# coq3 Ubiquinone biosynthesis O-methyltransferase, mitochondrial in Aedes aegypti

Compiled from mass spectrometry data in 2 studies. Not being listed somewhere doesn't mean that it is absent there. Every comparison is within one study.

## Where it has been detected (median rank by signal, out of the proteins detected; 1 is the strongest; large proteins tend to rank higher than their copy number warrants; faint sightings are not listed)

Aag-2 cells (Aedes aegypti with Chikungunya virus); rank 370 of 1300 (1 study)
Aag-2 cells; rank 470 of 1400 (1 study)
midgut; rank 790 of 2900 (1 study)